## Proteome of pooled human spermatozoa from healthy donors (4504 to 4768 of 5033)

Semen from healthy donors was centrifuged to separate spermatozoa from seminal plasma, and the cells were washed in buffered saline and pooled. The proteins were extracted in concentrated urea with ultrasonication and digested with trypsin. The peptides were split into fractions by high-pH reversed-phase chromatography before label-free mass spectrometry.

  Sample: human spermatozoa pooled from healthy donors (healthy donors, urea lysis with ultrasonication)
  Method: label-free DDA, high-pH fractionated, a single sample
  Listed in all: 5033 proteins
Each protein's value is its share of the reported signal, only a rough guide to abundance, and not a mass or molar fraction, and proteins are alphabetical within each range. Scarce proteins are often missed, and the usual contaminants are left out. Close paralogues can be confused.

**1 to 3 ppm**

| Gene name | Accession |
| --- | --- |
| AAMDC | Q9H7C9 |
| AAR2 | Q9Y312 |
| ABCD1 | P33897 |
| ABCG4/ABCG1 | Q9H172 |
| ABHD17A | Q96GS6 |
| ADAM15 | Q13444 |
| ADCY8 | P40145 |
| AKR1E2 | Q96JD6 |
| ALG14 | Q96F25 |
| ALKBH7 | Q9BT30 |
| AMDHD2 | Q9Y303 |
| AMZ2 | Q86W34 |
| ANKRD44 | Q8N8A2 |
| ANKZF1 | Q9H8Y5 |
| ARHGAP26 | Q9UNA1 |
| ARHGEF11 | O15085 |
| ASB6 | Q9NWX5 |
| B3GAT3 | O94766 |
| BBOF1 | Q8ND07 |
| BCS1L | Q9Y276 |
| BNIPL | Q7Z465 |
| C10orf53 | Q8N6V4 |
| C4orf33 | Q8N1A6 |
| CALD1 | Q05682 |
| CASP4/CASP5 | P49662 |
| CBL | P22681 |
| CCDC150 | Q8NCX0 |
| CCDC88C | Q9P219 |
| CCDC9 | Q9Y3X0 |
| CCNYL1 | Q8N7R7 |
| CDK17 | Q00537 |
| CDK4 | P11802 |
| CFAP221 | Q4G0U5 |
| CHERP | Q8IWX8 |
| CHGB | P05060 |
| CHPF2 | Q9P2E5 |
| CIMAP1C | Q8IXM7 |
| CKMT1A | P12532 |
| CLCN7 | P51798 |
| CLEC3A | O75596 |
| CLIC5 | Q9NZA1 |
| CMTR2 | Q8IYT2 |
| CNKSR1 | Q969H4 |
| CNNM3 | Q8NE01 |
| COCH | O43405 |
| COIL | P38432 |
| COL12A1 | Q99715 |
| COLGALT1 | Q8NBJ5 |
| CPAMD8 | Q8IZJ3 |
| CPSF2 | Q9P2I0 |
| CSNK1D/CSNK1E | P48730 |
| CSTF1 | Q05048 |
| CT47C1 | A0A0U1RQG5 |
| CTAGE1 | Q96RT6 |
| DAAM1 | Q9Y4D1 |
| DAGLB | Q8NCG7 |
| DALRD3 | Q5D0E6 |
| DCP1A | Q9NPI6 |
| DDX43 | Q9NXZ2 |
| DEFB132 | Q7Z7B7 |
| DENND11 | A4D1U4 |
| DENND1B | Q6P3S1 |
| DENND3 | A2RUS2 |
| DHH | O43323 |
| DNAAF19 | Q8IW40 |
| DNAAF2 | Q9NVR5 |
| DNMBP | Q6XZF7 |
| DOP1A | Q5JWR5 |
| DPY19L3 | Q6ZPD9 |
| DTX3 | Q8N9I9 |
| EDC3 | Q96F86 |
| EEF1AKMT2 | Q5JPI9 |
| EPB41L4A | Q9HCS5 |
| ERC1 | Q8IUD2 |
| ETNK1 | Q9HBU6 |
| EXOSC2 | Q13868 |
| EXOSC4 | Q9NPD3 |
| FADD | Q13158 |
| FAM234A | Q9H0X4 |
| FAT1 | Q14517 |
| FBXL18 | Q96ME1 |
| FBXW11/BTRC | Q9UKB1 |
| FDX2 | Q6P4F2 |
| FES | P07332 |
| FKBP9 | O95302 |
| FTSJ1 | Q9UET6 |
| GALNT18 | Q6P9A2 |
| GALNT6 | Q8NCL4 |
| GCNT1 | Q02742 |
| GDAP2 | Q9NXN4 |
| GET1 | O00258 |
| GNB1L | Q9BYB4 |
| GNG4 | P50150 |
| GNS | P15586 |
| GTF2I | P78347 |
| GTSF1L | Q9H1H1 |
| HAL | P42357 |
| HAT1 | O14929 |
| HERPUD2 | Q9BSE4 |
| HEXD | Q8WVB3 |
| HNRNPH3 | P31942 |
| HPS1 | Q92902 |
| HPS3 | Q969F9 |
| IAH1 | Q2TAA2 |
| IGBP1C | A0A1W2PR95 |
| IGFBP2 | P18065 |
| ITGA6 | P23229 |
| KATNB1 | Q9BVA0 |
| KATNIP | O60303 |
| KCTD9 | Q7L273 |
| KIF2C | Q99661 |
| KNSTRN | Q9Y448 |
| L2HGDH | Q9H9P8 |
| LACTB | P83111 |
| LAMTOR2 | Q9Y2Q5 |
| LARP1B | Q659C4 |
| LHPP | Q9H008 |
| LRCH1 | Q9Y2L9 |
| LURAP1 | Q96LR2 |
| LZTR1 | Q8N653 |
| MAN1B1 | Q9UKM7 |
| MAN2B2 | Q9Y2E5 |
| MARCHF5 | Q9NX47 |
| MCMBP | Q9BTE3 |
| MCU | Q8NE86 |
| MED20 | Q9H944 |
| MGRN1/RNF157 | O60291 |
| MORN5 | Q5VZ52 |
| MPV17 | P39210 |
| MRPS24 | Q96EL2 |
| MRPS27 | Q92552 |
| MRPS9 | P82933 |
| MTIF2 | P46199 |
| MTMR14 | Q8NCE2 |
| MTTP | P55157 |
| MYO9A | B2RTY4 |
| N4BP2 | Q86UW6 |
| NADK | O95544 |
| NAPEPLD | Q6IQ20 |
| NASP | P49321 |
| NBPF9/NBPF10/NBPF11/… | P0DPF3 |
| NDUFAF5 | Q5TEU4 |
| NECAP2 | Q9NVZ3 |
| NHSL3 | Q9P206 |
| NOP56 | O00567 |
| NPTX1 | Q15818 |
| NR2C2AP | Q86WQ0 |
| NR3C1 | P04150 |
| NWD1 | Q149M9 |
| OXLD1 | Q5BKU9 |
| PAQR9 | Q6ZVX9 |
| PARP1 | P09874 |
| PAXX | Q9BUH6 |
| PCYT1B | Q9Y5K3 |
| PDE1A | P54750 |
| PDE4DIP | Q5VU43 |
| PEX12 | O00623 |
| PHLDA2 | Q53GA4 |
| PIGW | Q7Z7B1 |
| PIP4P1 | Q86T03 |
| PKP1 | Q13835 |
| PKP3 | Q9Y446 |
| PLD3 | Q8IV08 |
| PLEKHA1 | Q9HB21 |
| PML | P29590 |
| POC1A | Q8NBT0 |
| POGLUT3 | Q7Z4H8 |
| POLD2 | P49005 |
| PPP3CB | P16298 |
| PRKAA2 | P54646 |
| PSD4 | Q8NDX1 |
| PSME3 | P61289 |
| PTAR1 | Q7Z6K3 |
| PTCD3 | Q96EY7 |
| QTRT2 | Q9H974 |
| RAB20 | Q9NX57 |
| RAB34 | Q9BZG1 |
| RABEPK | Q7Z6M1 |
| RARS2 | Q5T160 |
| RASAL1 | O95294 |
| RBM4B/RBM4 | Q9BQ04 |
| RCHY1 | Q96PM5 |
| RDH13 | Q8NBN7 |
| RHBDD1 | Q8TEB9 |
| RHOBTB3 | O94955 |
| RHOQ | P17081 |
| RHOT2 | Q8IXI1 |
| RPL10L | Q96L21 |
| RRP12 | Q5JTH9 |
| RSPH10B2/RSPH10B | B2RC85 |
| RSPRY1 | Q96DX4 |
| RTN4IP1 | Q8WWV3 |
| RUSC1 | Q9BVN2 |
| S100A16 | Q96FQ6 |
| SEPHS2 | Q99611 |
| SESN1 | Q9Y6P5 |
| SETD9 | Q8NE22 |
| SF3A3 | Q12874 |
| SH3BP5L | Q7L8J4 |
| SIRT3 | Q9NTG7 |
| SLC22A16 | Q86VW1 |
| SLC27A3 | Q5K4L6 |
| SLC28A3 | Q9HAS3 |
| SLC30A9 | Q6PML9 |
| SLC67A1 | Q96BI1 |
| SLC7A2 | P52569 |
| SLFN5 | Q08AF3 |
| SMARCA5/SMARCA1 | O60264 |
| SMG5 | Q9UPR3 |
| SMYD4 | Q8IYR2 |
| SNAP91 | O60641 |
| SNRPD2 | P62316 |
| SNRPN/SNRPB | P63162 |
| SNU13 | P55769 |
| SNX16 | P57768 |
| SPG11 | Q96JI7 |
| SPMIP1 | A0A1B0GUX0 |
| SRSF3 | P84103 |
| SSRP1 | Q08945 |
| SSU72 | Q9NP77 |
| ST6GAL1 | P15907 |
| STAU1 | O95793 |
| STK17B | O94768 |
| STX19 | Q8N4C7 |
| SYT17 | Q9BSW7 |
| TACC1 | O75410 |
| TAPBPL | Q9BX59 |
| TAPT1 | Q6NXT6 |
| TARBP2 | Q15633 |
| TBC1D25 | Q3MII6 |
| TCIRG1 | Q13488 |
| TFPI2 | P48307 |
| THG1L | Q9NWX6 |
| THY1 | P04216 |
| TIFA | Q96CG3 |
| TIMMDC1 | Q9NPL8 |
| TLE5 | Q08117 |
| TMEM167B | Q9NRX6 |
| TMEM219 | Q86XT9 |
| TMEM245 | Q9H330 |
| TRAF3IP1 | Q8TDR0 |
| TRIM26 | Q12899 |
| TRIM47 | Q96LD4 |
| TRIP10 | Q15642 |
| TSPAN7 | P41732 |
| TSPYL5 | Q86VY4 |
| TTC16 | Q8NEE8 |
| TTC5 | Q8N0Z6 |
| TUBGCP5 | Q96RT8 |
| TUBGCP6 | Q96RT7 |
| TXNDC15 | Q96J42 |
| TYW3 | Q6IPR3 |
| UBAP2L | Q14157 |
| UBE2I | P63279 |
| UBE2Q2 | Q8WVN8 |
| UBLCP1 | Q8WVY7 |
| UBXN1 | Q04323 |
| UGGT2 | Q9NYU1 |
| USP32 | Q8NFA0 |
| VMA12 | Q8N511 |
| VRK3 | Q8IV63 |
| WDFY2 | Q96P53 |
| WNK3 | Q9BYP7 |
| ZC3H7B | Q9UGR2 |
| ZNF451 | Q9Y4E5 |